# Os01g0326000 – Peroxidase, Oryza sativa

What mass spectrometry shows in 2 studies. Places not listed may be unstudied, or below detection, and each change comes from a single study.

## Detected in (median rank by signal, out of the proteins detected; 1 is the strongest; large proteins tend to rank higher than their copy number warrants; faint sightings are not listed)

shoot | no. 160 of 4300 (1 study)
shoot (Oryza sativa with Rhizoctonia solani) | no. 160 of 4300 (1 study)
leaf (Oryza sativa with Schizotetranychus oryzae) | no. 320 of 510 (1 study)

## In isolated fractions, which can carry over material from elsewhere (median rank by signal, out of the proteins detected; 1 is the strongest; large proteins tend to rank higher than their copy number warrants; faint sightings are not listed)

shoot, extracellular vesicles (Oryza sativa with Rhizoctonia solani) | no. 310 of 3300 (1 study)
shoot, extracellular vesicles | no. 380 of 3900 (1 study)